Homo sapiens SLC1A3 (Excitatory amino acid transporter 1) [P43003] (entries 1 to 153 of 306)

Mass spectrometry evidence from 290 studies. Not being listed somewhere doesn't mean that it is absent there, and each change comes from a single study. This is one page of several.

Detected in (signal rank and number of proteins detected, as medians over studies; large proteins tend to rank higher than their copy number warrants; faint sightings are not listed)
- dentate gyrus; #65 of 4900 (1 study)
- CA1 region of hippocampus; #75 of 5300 (1 study)
- cerebellum; #65 of 3700 (5 studies, 21 to 340)
- entorhinal cortex; #80 of 4800 (1 study)
- high-grade glioma; #68 of 3500 (2 studies, 68 to 69)
- temporal lobe; #89 of 3800 (1 study)
- medulla oblongata; #81 of 2900 (1 study)
- parietal cortex; #93 of 3700 (1 study)
- occipital cortex; #100 of 3800 (1 study)
- temporal cortex; #120 of 4800 (2 studies, 85 to 150)
- inner limiting membrane; #46 of 670 (1 study)
- brain; #110 of 3800 (7 studies, 21 to 580)
- amygdala; #82 of 1700 (1 study)
- perirhinal cortex; #140 of 4900 (1 study)
- epiretinal membrane; #77 of 1200 (1 study)
- LGG275 astrocytoma cells; #180 of 5300 (1 study)
- hippocampal graft (Homo sapiens with Mus musculus); #230 of 7600 (1 study)
- glioblastoma tumor; #150 of 3100 (1 study)
- premotor cortex; #200 of 3700 (1 study)
- substantia nigra; #230 of 3200 (4 studies, 200 to 280)
- brainstem; #260 of 4000 (1 study)
- hippocampus; #280 of 4100 (4 studies, 88 to 900)
- glioblastoma; #290 of 4300 (4 studies, 140 to 5600)
- olfactory bulb; #250 of 3000 (2 studies, 110 to 380)
- cerebral cortex; #340 of 5500 (4 studies, 230 to 510)
- white matter; #170 of 1400 (5 studies, 88 to 400)
- Purkinje cells; #270 of 3400 (1 study)
- retina; #340 of 4100 (2 studies, 140 to 530)
- frontal cortex; #340 of 3500 (6 studies, 130 to 680)
- brain parenchyma; #140 of 570 (1 study)
- ventricular zone; #310 of 2600 (1 study)
- cerebellar cortex; #250 of 1500 (1 study)
- dorsolateral prefrontal cortex; #350 of 2800 (1 study)
- prefrontal cortex; #510 of 5000 (2 studies, 140 to 880)
- motor cortex; #400 of 3000 (1 study)
- brain capillary; #140 of 390 (1 study)
- middle temporal gyrus; #490 of 3200 (1 study)
- patient-derived glioblastoma cells; #570 of 4100 (1 study)
- sensorimotor cortex; #510 of 3200 (1 study)
- spinal cord; #290 of 820 (1 study)
- frontal lobe; #580 of 3000 (1 study)
- cerebellar white matter; #410 of 890 (1 study)
- cerebral arteries; #290 of 430 (1 study)
- meninges; #760 of 2800 (2 studies, 370 to 1200)
- diffuse intrinsic pontine glioma cells; #870 of 3300 (1 study)
- differentiated neural progenitor cells; #1200 of 5900 (1 study)
- Flp-In T-REx 293 cells; #1500 of 8300 (1 study)
- HEK293T cells (Homo sapiens with Severe acute respiratory syndrome coronavirus 2); #1200 of 5200 (1 study)
- hepatocyte-like cells; #970 of 3300 (1 study)
- NCI-H292 cells; #780 of 2000 (1 study)
- GSC456 glioblastoma stem cells; #1600 of 7000 (1 study)
- iPSC-derived neural cells; #2100 of 8300 (1 study)
- cerebral organoids; #2100 of 6800 (5 studies, 1500 to 4900)
- Ewing sarcoma cells; #2200 of 7300 (1 study)
- monocyte-derived macrophages; #1900 of 5800 (3 studies, 1900 to 2600)
- cortical neurons; #1200 of 2200 (1 study)
- induced hepatocytes; #2000 of 5900 (1 study)
- cortical organoids; #1900 of 4900 (4 studies, 1200 to 2700)
- SCC61 cells; #1600 of 3300 (1 study)
- cortical plate; #1400 of 2600 (1 study)
- telencephalic organoids; #2200 of 5900 (1 study)
- neural progenitor cells; #2200 of 5700 (3 studies, 870 to 3400)
- glioma stem cells; #2500 of 7000 (3 studies, 1200 to 4000)
- SK-BR-3 cells; #1700 of 3200 (1 study)
- iPSC-derived astrocytes (Homo sapiens with JC polyomavirus); #2700 of 7600 (1 study)
- HEK293 Flp-In cells; #3000 of 8400 (1 study)
- SU-DIPGXIII cells; #1800 of 2600 (1 study)
- macrophages; #2100 of 3600 (2 studies, 1700 to 2500)
- trophoblast stem cells; #2600 of 5200 (2 studies, 2500 to 2800)
- A431 cells; #3200 of 7900 (1 study)
- SK-MEL-239 cells; #2500 of 4700 (1 study)
- iPSC-derived cardiomyocytes; #3000 of 6500 (3 studies, 2000 to 5900)
- BeWo b30 cells; #2400 of 4000 (1 study)
- synovial fibroblasts; #3000 of 6000 (1 study)
- Caco-2 cells; #2600 of 4500 (3 studies, 1900 to 3800)
- Caco-2 cells (Homo sapiens with Severe acute respiratory syndrome coronavirus 2); #3000 of 5900 (2 studies, 2600 to 3500)
- ovarian tumor; #3700 of 8900 (1 study)
- KYSE-270 cells; #3700 of 8300 (1 study)
- iPSC-derived neuronal cells; #3600 of 7600 (1 study)
- T-REx-293 cells; #3500 of 7100 (2 studies)
- astrocytes; #2900 of 4800 (2 studies, 2500 to 3300)
- HEK293T cells; #3500 of 6700 (18 studies, middle half 2500 to 3900)
- heart left ventricle; #3600 of 6800 (2 studies, 2500 to 4600)
- MDA-MB-468 cells; #4100 of 8800 (2 studies, 3600 to 4500)
- microglia; #3700 of 7200 (1 study)
- myotubes; #3100 of 4800 (1 study)
- HEK293 cells; #3800 of 7200 (20 studies, middle half 2600 to 4600)
- embryonic stem cells; #3900 of 7200 (3 studies, 3600 to 5300)
- double-positive cells; #3500 of 5800 (1 study)
- cardiac organoids; #3800 of 6600 (1 study)
- brain organoids (Homo sapiens with Oropouche virus); #3400 of 5200 (1 study)
- SUM159PT cells; #4000 of 7200 (1 study)
- Flp-In 293 cells; #4200 of 7700 (1 study)
- iPSC-derived cardiac cells; #4000 of 6800 (1 study)
- HaCaT cells; #4400 of 8400 (3 studies, 4400 to 4900)
- HCT116 cells; #4100 of 7200 (4 studies, 2900 to 7500)
- iPSC-derived astrocytes; #4000 of 6800 (3 studies, 1100 to 4500)
- trophectoderm-like cells; #4600 of 8600 (1 study)
- medulloblastoma tumor; #4500 of 8300 (1 study)
- left ventricle; #3900 of 6200 (3 studies, 2400 to 4100)
- HPAC cells; #3900 of 6100 (1 study)
- Huh7 cells; #4800 of 9000 (2 studies, 4300 to 5200)
- HAP1 cells; #4200 of 7100 (3 studies, 3900 to 5700)
- WM239A cells; #4300 of 7200 (1 study)
- craniopharyngioma; #3700 of 5300 (1 study)
- induced pluripotent stem cells; #4500 of 8000 (1 study)
- neurons; #3900 of 5800 (1 study)
- N/TERT-1 keratinocytes; #4300 of 6900 (1 study)
- medulloblastoma; #4600 of 7700 (2 studies, 4400 to 4700)
- QBI-293 cells; #4400 of 7000 (1 study)
- U251 cells; #4300 of 6600 (2 studies, 3400 to 5200)
- DKFZ-BT66 cells; #4000 of 5700 (1 study)
- cultured adipocytes; #4100 of 6000 (1 study)
- myocardium; #4100 of 6000 (1 study)
- PSN1 cells; #5200 of 8900 (1 study)
- lung; #5200 of 8800 (1 study)
- breast; #4700 of 7300 (1 study)
- A673 cells; #4400 of 6300 (1 study)
- head and neck squamous cell carcinoma tumor; #5300 of 9200 (1 study)
- 293T cells; #4800 of 7600 (1 study)
- THP-1 macrophages; #4700 of 7100 (1 study)
- placenta barrier model; #4700 of 7000 (1 study)
- 293T cells (Homo sapiens with Severe acute respiratory syndrome coronavirus 2); #4900 of 7600 (1 study)
- U2OS cells; #5300 of 8700 (3 studies, 3000 to 6000)
- MCF10A cells; #4900 of 7400 (3 studies, 4300 to 5200)
- A375 cells; #4900 of 7200 (2 studies, 3500 to 6200)
- U937 cells; #5000 of 7300 (1 study)
- neural stem cells; #5400 of 8400 (2 studies, 4400 to 6400)
- MM.1S cells; #5400 of 8300 (1 study)
- MDA-MB-231 cells; #5800 of 9400 (1 study)
- LS180 cells; #7500 of 11000 (1 study)

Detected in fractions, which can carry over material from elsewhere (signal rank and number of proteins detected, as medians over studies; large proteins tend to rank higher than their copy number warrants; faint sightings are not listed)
- middle frontal gyrus, membranes; #16 of 1700 (1 study)
- prefrontal cortex, large extracellular vesicles; #37 of 1100 (1 study)
- spinal cord, synaptoneurosomes; #150 of 5500 (1 study)
- retina, RIPA buffer extract; #170 of 4600 (1 study)
- prefrontal cortex, small extracellular vesicles; #61 of 510 (1 study)
- frontal cortex, high-speed pellet; #91 of 1100 (1 study)
- brain, extracellular matrix; #100 of 1200 (1 study)
- white matter, extracellular vesicles; #230 of 3500 (1 study)
- cerebral cortex, microvessels; #340 of 6100 (1 study)
- hippocampus, RIPA buffer extract; #300 of 4200 (1 study)
- parietal cortex, extracellular matrix; #120 of 590 (1 study)
- substantia nigra, neuromelanin granules; #230 of 1800 (1 study)
- frontal cortex, extracellular matrix; #170 of 900 (1 study)
- HaCaT cells, cell surface; #190 of 1100 (1 study)
- angular gyrus, Sarkosyl-soluble fraction; #380 of 4000 (1 study)
- cerebrospinal fluid, extracellular vesicles; #130 of 470 (1 study)
- cerebral cortex, synaptoneurosomes; #450 of 5400 (1 study)
- fetal cortex cerebroids, insoluble extracellular matrix fraction; #320 of 2500 (1 study)
- L363 cells, cell surface; #360 of 3000 (1 study)
- iPSC-derived astrocytes, extracellular vesicles; #350 of 2700 (1 study)
- frontal cortex, aggregate-depleted supernatant; #270 of 1500 (1 study)
- cerebral cortex, synaptosomes; #200 of 840 (1 study)